Rattus norvegicus A-kinase anchoring protein 11 (Akap11) [A0A0G2JZI9]

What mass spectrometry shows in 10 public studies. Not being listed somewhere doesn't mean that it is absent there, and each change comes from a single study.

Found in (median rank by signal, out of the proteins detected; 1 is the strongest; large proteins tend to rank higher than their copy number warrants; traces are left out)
  spinal cord  rank 1800 of 7100 (1 study)
  frontal cortex  rank 2200 of 6700 (1 study)
  cardiomyocytes  rank 2600 of 5500 (1 study)
  heart  rank 3200 of 6700 (1 study)
  NR8383 cells  rank 3400 of 6000 (1 study)
  INS-1E cells  rank 6000 of 10000 (1 study)

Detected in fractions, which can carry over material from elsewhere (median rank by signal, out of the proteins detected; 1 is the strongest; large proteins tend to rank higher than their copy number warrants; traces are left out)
  frontal cortex, synaptosomes  rank 1700 of 6700 (1 study)

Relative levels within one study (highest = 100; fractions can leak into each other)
  fractions of INS-1E cells: nucleus 100, whole 34, membranes 23, cytoplasm 22

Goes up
  7-day myotubes vs undifferentiated myoblasts [membrane-enriched fraction of rat L6 myoblast cell line differentiated into myotubes]: 1.8x (n=3)

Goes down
  thapsigargin 200 nM (24 h) vs untreated [rat INS-1E insulinoma cells]: 1.4x (n=2)

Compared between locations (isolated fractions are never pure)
  nucleus vs total lysate [Rattus norvegicus INS-1E cells]: 2.7x higher (n=3)

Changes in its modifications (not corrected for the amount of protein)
  S835 phosphorylation (Q62924): cyclosporine A (3 days) vs saline vehicle [kidney of Wistar rats]: 1.8x higher (n=4)
  T742 phosphorylation (Q62924): aripiprazole vs untreated [differentiated rat L6 myotubes]: quantified only in aripiprazole (n=4)